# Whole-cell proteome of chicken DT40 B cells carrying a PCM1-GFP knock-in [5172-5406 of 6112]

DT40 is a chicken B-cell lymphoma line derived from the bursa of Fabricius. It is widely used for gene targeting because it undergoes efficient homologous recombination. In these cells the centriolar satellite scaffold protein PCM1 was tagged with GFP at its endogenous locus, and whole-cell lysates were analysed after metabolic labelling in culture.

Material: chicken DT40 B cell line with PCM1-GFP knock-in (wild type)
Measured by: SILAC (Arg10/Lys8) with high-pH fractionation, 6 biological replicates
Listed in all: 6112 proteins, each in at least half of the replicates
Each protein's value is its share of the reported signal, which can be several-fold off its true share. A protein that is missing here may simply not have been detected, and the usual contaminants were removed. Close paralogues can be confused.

ATRIP (Uncharacterized protein): 2 ppm, seen in 4 of 6; WDR6 (Uncharacterized protein): 2 ppm, seen in 5 of 6; CYP2J23 (Isoform of A0A1D5P4H8, Uncharacterized protein): 2 ppm; NFXL1 (Uncharacterized protein): 2 ppm, seen in 5 of 6; TPK1 (Isoform of A0A1D5NY45, Uncharacterized protein): 2 ppm, seen in 5 of 6; SMIM20 (Phoenixin): 2 ppm, seen in 5 of 6; F1NGG3 (Uncharacterized protein): 2 ppm; RNF216 (Uncharacterized protein): 2 ppm; A0A1D5PJ84 (Uncharacterized protein): 2 ppm; FPGT (Uncharacterized protein): 2 ppm, seen in 5 of 6; QSER1 (Uncharacterized protein): 2 ppm; A0A1D5PX82 (Uncharacterized protein): 2 ppm, seen in 3 of 6; FANCG (Uncharacterized protein): 2 ppm, seen in 5 of 6.
NFATC1 (Isoform of A0A1D5PI24, Uncharacterized protein): 2 ppm, seen in 5 of 6; E1BVC0 (Uncharacterized protein): 2 ppm, seen in 4 of 6; GTPBP6 (Uncharacterized protein): 2 ppm, seen in 5 of 6; MED9 (Uncharacterized protein): 2 ppm; ANAPC13 (Uncharacterized protein): 2 ppm; TTC26 (Uncharacterized protein): 2 ppm; F1NH45 (Uncharacterized protein): 2 ppm, seen in 4 of 6; GALNS (N-acetylgalactosamine-6-sulfatase): 2 ppm; DENND4A (Isoform of A0A1D5PD21, Uncharacterized protein): 2 ppm; PXK (Uncharacterized protein): 2 ppm, seen in 4 of 6; PDLIM1 (Isoform of A0A1D5NU14, Uncharacterized protein): 2 ppm; A0A1D5PZQ4 (Uncharacterized protein): 2 ppm, seen in 5 of 6; CEP128 (Uncharacterized protein): 2 ppm, seen in 5 of 6.
LOC107055845 (Forkhead box protein M1): 2 ppm, seen in 4 of 6; LRRC71 (Uncharacterized protein): 1.9 ppm, seen in 4 of 6; PSEN2 (Presenilin-2): 1.9 ppm, seen in 4 of 6; POLH (Isoform of Q5ZIW9, Uncharacterized protein): 1.9 ppm, seen in 5 of 6; PAPSS2 (Isoform of F1NPR8, Uncharacterized protein): 1.9 ppm; C1ORF109 (Uncharacterized protein): 1.9 ppm; TADA2A (Transcriptional adapter 2-alpha): 1.9 ppm; LENG8 (Uncharacterized protein): 1.9 ppm; A0A1D5PC91 (Uncharacterized protein): 1.9 ppm; NRBF2 (Uncharacterized protein): 1.9 ppm, seen in 4 of 6; CDC25A (Uncharacterized protein): 1.9 ppm; F1P0L3 (Uncharacterized protein): 1.9 ppm; UIMC1 (Uncharacterized protein): 1.9 ppm, seen in 4 of 6.
BAG2 (Uncharacterized protein): 1.9 ppm, seen in 5 of 6; DCUN1D3 (Isoform of E1BTK1, DCN1-like protein): 1.9 ppm, seen in 4 of 6; USP33 (Isoform of E1BWB2, Ubiquitinyl hydrolase 1): 1.9 ppm, seen in 5 of 6; SPHK1 (Uncharacterized protein): 1.9 ppm, seen in 5 of 6; DTD1 (D-tyrosyl-tRNA(Tyr) deacylase): 1.9 ppm, seen in 3 of 6; ATP5S (ATP synthase, H+ transporting, mitochondrial Fo complex subunit s (factor B)): 1.9 ppm, seen in 5 of 6; SRP19 (Uncharacterized protein): 1.9 ppm, seen in 3 of 6; ATP13A3 (Isoform of A0A1D5PGC9, Cation-transporting ATPase): 1.9 ppm, seen in 5 of 6; MADD (Uncharacterized protein): 1.9 ppm; A0A1D5PT20 (Uncharacterized protein): 1.9 ppm, seen in 5 of 6; OBFC1 (CST complex subunit STN1): 1.9 ppm; DNAJC25 (Uncharacterized protein): 1.9 ppm, seen in 5 of 6; ABCB6 (Uncharacterized protein): 1.9 ppm, seen in 5 of 6.
PI4K2B (Phosphatidylinositol 4-kinase type 2-beta): 1.9 ppm, seen in 5 of 6; TTC33 (Uncharacterized protein): 1.9 ppm; RAB23 (Uncharacterized protein): 1.9 ppm, seen in 5 of 6; FBXO11 (Isoform of F1NV53, Uncharacterized protein): 1.9 ppm, seen in 5 of 6; CENPP (Centromere protein P): 1.9 ppm, seen in 4 of 6; NPL (N-acetylneuraminate lyase): 1.9 ppm, seen in 4 of 6; ANKRD16 (Uncharacterized protein): 1.9 ppm; MYO1D (Uncharacterized protein): 1.9 ppm, seen in 5 of 6; TM2D3 (Uncharacterized protein): 1.9 ppm, seen in 4 of 6; GFOD1 (Uncharacterized protein): 1.8 ppm, seen in 4 of 6; SIPA1L1 (Uncharacterized protein): 1.8 ppm, seen in 5 of 6; DCUN1D2 (DCN1-like protein): 1.8 ppm, seen in 5 of 6; RCJMB04_5l6 (UPF0669 protein C6orf120 homolog): 1.8 ppm, seen in 5 of 6.
UVSSA (UV-stimulated scaffold protein A): 1.8 ppm, seen in 5 of 6; TAF13 (Isoform of Q5ZLI0, Uncharacterized protein): 1.8 ppm, seen in 5 of 6; A0A1L1RLS7 (Uncharacterized protein): 1.8 ppm; AGPAT5 (Uncharacterized protein): 1.8 ppm, seen in 3 of 6; LOC101747244 (Uncharacterized protein): 1.8 ppm, seen in 5 of 6; TRMT44 (Uncharacterized protein): 1.8 ppm, seen in 5 of 6; A0A1D5P956 (Uncharacterized protein): 1.8 ppm, seen in 5 of 6; RNF11 (Uncharacterized protein): 1.8 ppm, seen in 5 of 6; B3GNT2 (Hexosyltransferase): 1.8 ppm; LIMK1 (LIM domain kinase 1): 1.8 ppm, seen in 5 of 6; 5-MCDG (G/T mismatch DNA glycosylase): 1.8 ppm, seen in 4 of 6; FAM65A (Uncharacterized protein): 1.8 ppm, seen in 5 of 6; A0A1D5PRJ0 (Uncharacterized protein): 1.8 ppm, seen in 5 of 6.
ZNF302 (Uncharacterized protein): 1.8 ppm, seen in 5 of 6; E1BVH0 (Uncharacterized protein): 1.8 ppm, seen in 5 of 6; CLK3 (Uncharacterized protein): 1.8 ppm; RASSF5 (Uncharacterized protein): 1.8 ppm, seen in 5 of 6; PIK3CA (Phosphoinositide 3-kinase catalytic subunit): 1.8 ppm; MTHFS (5-formyltetrahydrofolate cyclo-ligase): 1.8 ppm; CTNNB1 (Uncharacterized protein): 1.8 ppm; TRIO (Uncharacterized protein): 1.8 ppm; MED8 (Uncharacterized protein): 1.8 ppm, seen in 5 of 6; DSCR3 (Vacuolar protein sorting-associated protein 26C): 1.8 ppm; TESK2 (Uncharacterized protein): 1.8 ppm, seen in 4 of 6; RMND5A (Uncharacterized protein): 1.8 ppm; GRAP (Uncharacterized protein): 1.8 ppm, seen in 4 of 6.
FOXJ2 (Uncharacterized protein): 1.8 ppm, seen in 5 of 6; CDCA7 (Uncharacterized protein): 1.8 ppm, seen in 5 of 6; USP6NL (Uncharacterized protein): 1.8 ppm, seen in 4 of 6; A0A1D5PE55 (Uncharacterized protein): 1.8 ppm, seen in 5 of 6; PIAS1 (Isoform of F1NSG6, Uncharacterized protein): 1.8 ppm, seen in 5 of 6; A0A1L1RW81 (Uncharacterized protein): 1.8 ppm, seen in 5 of 6; GNPDA2 (Glucosamine-6-phosphate isomerase): 1.8 ppm, seen in 3 of 6; D2HGDH (Isoform of A0A1D5PIB0, Uncharacterized protein): 1.8 ppm, seen in 5 of 6; ADPRH (Uncharacterized protein): 1.8 ppm; MAN2A2 (Isoform of A0A1D5PJD4, Alpha-mannosidase): 1.8 ppm, seen in 5 of 6; ULK3 (Serine/threonine-protein kinase ULK3): 1.7 ppm, seen in 5 of 6; NR3C1 (Isoform of A0A1D5PIB1, Uncharacterized protein): 1.7 ppm; CAMSAP2 (Isoform of E1BY04, Uncharacterized protein): 1.7 ppm, seen in 5 of 6.
A0A1D5PV78 (Isoform of F1P3G6, Uncharacterized protein): 1.7 ppm, seen in 4 of 6; LYRM9 (Uncharacterized protein): 1.7 ppm; CHN1 (Isoform of F1P3G3, Uncharacterized protein): 1.7 ppm; SBF2 (Isoform of A0A1D5PQ67, Uncharacterized protein): 1.7 ppm, seen in 5 of 6; DNMT3A (DNA (cytosine-5)-methyltransferase 3A): 1.7 ppm; TENM3 (Isoform of A0A1D5NYG2, Uncharacterized protein): 1.7 ppm; ENTHD2 (Uncharacterized protein): 1.7 ppm, seen in 4 of 6; PIAS4 (Uncharacterized protein): 1.7 ppm, seen in 5 of 6; GLTP (Uncharacterized protein): 1.7 ppm; FBXO42 (Isoform of E1BQW0, Uncharacterized protein): 1.7 ppm, seen in 5 of 6; A0A1D5PIL3 (Uncharacterized protein): 1.7 ppm, seen in 5 of 6; KLHL18 (Uncharacterized protein): 1.7 ppm, seen in 4 of 6; A0A1D5PGP7 (Uncharacterized protein): 1.7 ppm, seen in 5 of 6.
TOM1 (Target of Myb1 membrane trafficking protein): 1.7 ppm, seen in 5 of 6; TBC1D7 (Uncharacterized protein): 1.7 ppm; DHRS13 (Uncharacterized protein): 1.7 ppm, seen in 5 of 6; MSI1 (Uncharacterized protein): 1.7 ppm, seen in 5 of 6; R4GJS2 (Uncharacterized protein): 1.7 ppm, seen in 3 of 6; PLEKHM2 (Uncharacterized protein): 1.7 ppm, seen in 5 of 6; VRK2 (Uncharacterized protein): 1.7 ppm; PRKCQ (Protein kinase C): 1.7 ppm; ELP6 (Uncharacterized protein): 1.7 ppm, seen in 5 of 6; GATAD1 (Uncharacterized protein): 1.7 ppm; GPATCH3 (Uncharacterized protein): 1.7 ppm; SKP2 (Uncharacterized protein): 1.7 ppm, seen in 4 of 6; A0A1D5PRZ9 (WD repeat-containing protein 7): 1.7 ppm.
R4GJ64 (Uncharacterized protein): 1.7 ppm, seen in 5 of 6; ABTB1 (Uncharacterized protein): 1.7 ppm; LOC422426 (Uncharacterized protein): 1.7 ppm, seen in 5 of 6; HPD (Isoform of F1NVJ0, Uncharacterized protein): 1.7 ppm; NFKBIA (NF-kappa-B inhibitor alpha): 1.7 ppm, seen in 4 of 6; Gga.31084 (Ditrans,polycis-polyprenyl diphosphate synthase ((2E,6E)-farnesyl diphosphate specific)): 1.7 ppm; RFT1 (Uncharacterized protein): 1.7 ppm, seen in 5 of 6; A0A1D5PIK2 (Isoform of F1NIF1, Uncharacterized protein): 1.7 ppm; CDADC1 (Uncharacterized protein): 1.6 ppm, seen in 5 of 6; MRS2 (Uncharacterized protein): 1.6 ppm; TRIM37 (Uncharacterized protein): 1.6 ppm, seen in 5 of 6; PDCD7 (Uncharacterized protein): 1.6 ppm; RNASEH1 (Ribonuclease H1): 1.6 ppm, seen in 4 of 6.
PRKX (Uncharacterized protein): 1.6 ppm; ZNF330 (Uncharacterized protein): 1.6 ppm; PKD2 (Isoform of F1NDJ6, Uncharacterized protein): 1.6 ppm, seen in 3 of 6; CHST3 (Carbohydrate sulfotransferase 3): 1.6 ppm, seen in 5 of 6; RCJMB04_7f1 (Phosphoinositide 3-kinase regulatory subunit 4): 1.6 ppm, seen in 3 of 6; PRPF38B (Pre-mRNA-splicing factor 38B): 1.6 ppm, seen in 4 of 6; FA (Divergent protein kinase domain 1A): 1.6 ppm, seen in 5 of 6; CCDC186 (Uncharacterized protein): 1.6 ppm, seen in 5 of 6; C13H5ORF15 (Isoform of F6RS52, Uncharacterized protein): 1.6 ppm, seen in 5 of 6; SIGMAR1 (Sigma non-opioid intracellular receptor 1): 1.6 ppm, seen in 3 of 6; ST6GALNAC4 (Uncharacterized protein): 1.6 ppm; CENPS (Centromere protein S): 1.6 ppm, seen in 5 of 6; DAG1 (Uncharacterized protein): 1.6 ppm, seen in 5 of 6.
C24H11ORF57 (Uncharacterized protein): 1.6 ppm, seen in 4 of 6; COMMD10 (Isoform of F1P189, Uncharacterized protein): 1.6 ppm, seen in 4 of 6; NPRL2 (Uncharacterized protein): 1.6 ppm, seen in 5 of 6; Gga.36711 (Isoform of E1BSV4, Uncharacterized protein): 1.6 ppm, seen in 4 of 6; ALAS1 (5-aminolevulinate synthase, non-specific, mitochondrial): 1.6 ppm; MED7 (Uncharacterized protein): 1.6 ppm; CINP (Uncharacterized protein): 1.6 ppm, seen in 3 of 6; EGFP (enhanced green fluorescent protein): 1.6 ppm, seen in 3 of 6; CEP162 (Isoform of F1NZS2, Uncharacterized protein): 1.6 ppm, seen in 4 of 6; SLC30A1 (Solute carrier family 30 member 1): 1.6 ppm, seen in 4 of 6; HIVEP3 (HIVEP zinc finger 3): 1.6 ppm, seen in 4 of 6; RNF219 (Uncharacterized protein): 1.6 ppm; ST6GAL1 (Beta-galactoside alpha-2,6-sialyltransferase 1): 1.6 ppm, seen in 5 of 6.
APPBP2 (Uncharacterized protein): 1.6 ppm, seen in 5 of 6; TPST1 (Uncharacterized protein): 1.6 ppm, seen in 5 of 6; A0A1L1RPS7 (Isoform of F1NM89, Uncharacterized protein): 1.5 ppm, seen in 5 of 6; A0A1L1RTU3 (Uncharacterized protein): 1.5 ppm, seen in 3 of 6; TICRR (Uncharacterized protein): 1.5 ppm, seen in 4 of 6; TAB2 (Isoform of E1C3S2, Uncharacterized protein): 1.5 ppm, seen in 4 of 6; TOX (Isoform of Q5F3T5, Uncharacterized protein): 1.5 ppm, seen in 5 of 6; F1N975 (Uncharacterized protein): 1.5 ppm; E1C6F7 (Uncharacterized protein): 1.5 ppm, seen in 5 of 6; ATG14 (Uncharacterized protein): 1.5 ppm, seen in 4 of 6; ERCC8 (Isoform of A0A1D5PRT7, Uncharacterized protein): 1.5 ppm; E1BRL5 (Myotubularin): 1.5 ppm, seen in 4 of 6; PTS (Uncharacterized protein): 1.5 ppm, seen in 5 of 6.
A0A1D5P0W9 (Uncharacterized protein): 1.5 ppm, seen in 4 of 6; MYNN (Uncharacterized protein): 1.5 ppm, seen in 4 of 6; TADA2B (Transcriptional adaptor 2B): 1.5 ppm; MTRF1 (Uncharacterized protein): 1.5 ppm, seen in 4 of 6; MAPK8IP3 (Uncharacterized protein): 1.5 ppm, seen in 5 of 6; TSEN15 (Uncharacterized protein): 1.5 ppm; CMTR2 (Uncharacterized protein): 1.5 ppm; ZBTB43 (Uncharacterized protein): 1.5 ppm; LOC100859599 (Rho-related GTP-binding protein RhoG): 1.5 ppm, seen in 4 of 6; NBR1 (Uncharacterized protein): 1.5 ppm; KIAA1430 (Uncharacterized protein): 1.5 ppm, seen in 5 of 6; PDCD2L (Programmed cell death protein 2-like): 1.5 ppm, seen in 5 of 6; ROGDI (Isoform of F1NFQ8, Uncharacterized protein): 1.5 ppm, seen in 3 of 6.
F1NB33 (Uncharacterized protein): 1.5 ppm; A0A1D5PRF7 (Uncharacterized protein): 1.5 ppm, seen in 4 of 6; TGFBR2 (TGF-beta receptor type-2): 1.5 ppm, seen in 5 of 6; RAB32 (Uncharacterized protein): 1.5 ppm; ARHGAP5 (Uncharacterized protein): 1.5 ppm; MPLKIP (Uncharacterized protein): 1.5 ppm; AKTIP (AKT-interacting protein): 1.5 ppm, seen in 5 of 6; RNF14 (Uncharacterized protein): 1.5 ppm, seen in 5 of 6; LOC107050779 (Uncharacterized protein): 1.5 ppm; A0A1D5P090 (Uncharacterized protein): 1.4 ppm, seen in 5 of 6; OSBPL3 (Isoform of A0A1D5PDU6, Oxysterol-binding protein): 1.4 ppm, seen in 4 of 6; LOC419511 (Uncharacterized protein): 1.4 ppm, seen in 5 of 6; KCTD20 (Isoform of E1C0U7, Uncharacterized protein): 1.4 ppm, seen in 3 of 6.
PLBD2 (Uncharacterized protein): 1.4 ppm, seen in 4 of 6; PRR5 (Uncharacterized protein): 1.4 ppm, seen in 4 of 6; A0A1D5PJW3 (Uncharacterized protein): 1.4 ppm, seen in 4 of 6; IRS4 (Uncharacterized protein): 1.4 ppm, seen in 5 of 6; RHBDD2 (Isoform of A0A1D5P9B1, Uncharacterized protein): 1.4 ppm, seen in 5 of 6; A0A1D5PA99 (Uncharacterized protein): 1.4 ppm, seen in 5 of 6; TRAF3IP1 (Uncharacterized protein): 1.4 ppm; GTPBP2 (Uncharacterized protein): 1.4 ppm, seen in 5 of 6; TOP3A (Isoform of A0A1D5PZI7, DNA topoisomerase): 1.4 ppm, seen in 4 of 6; TNFAIP8 (Tumor necrosis factor alpha-induced protein 8): 1.4 ppm; UBAP1 (Uncharacterized protein): 1.4 ppm, seen in 5 of 6; IGF1R (Tyrosine-protein kinase receptor): 1.4 ppm, seen in 4 of 6; GC (Uncharacterized protein): 1.4 ppm, seen in 5 of 6.
FNIP1 (Folliculin-interacting protein 1): 1.4 ppm; PTPN7 (Uncharacterized protein): 1.4 ppm, seen in 4 of 6; AGO1 (Uncharacterized protein): 1.4 ppm, seen in 5 of 6; RGS10 (Isoform of A0A1D5NVU0, Uncharacterized protein): 1.4 ppm, seen in 5 of 6; RAPGEF2 (Isoform of A0A1D5PDU5, Uncharacterized protein): 1.4 ppm, seen in 3 of 6; RHOH (Uncharacterized protein): 1.4 ppm, seen in 5 of 6; FUCA2 (Uncharacterized protein): 1.4 ppm, seen in 5 of 6; ATP1A3 (Sodium/potassium-transporting ATPase subunit alpha-3): 1.4 ppm, seen in 5 of 6; F1NGA6 (Uncharacterized protein): 1.4 ppm, seen in 5 of 6; E1BQB0 (Uncharacterized protein): 1.4 ppm, seen in 5 of 6; CECR2 (Isoform of A0A1D5PZT2, Uncharacterized protein): 1.4 ppm, seen in 4 of 6; DNAJC24 (Uncharacterized protein): 1.4 ppm; AK3 (Isoform of A0A1D5PQB2, GTP:AMP phosphotransferase AK3, mitochondrial): 1.4 ppm, seen in 4 of 6.
PHLPP1 (Uncharacterized protein): 1.4 ppm, seen in 5 of 6.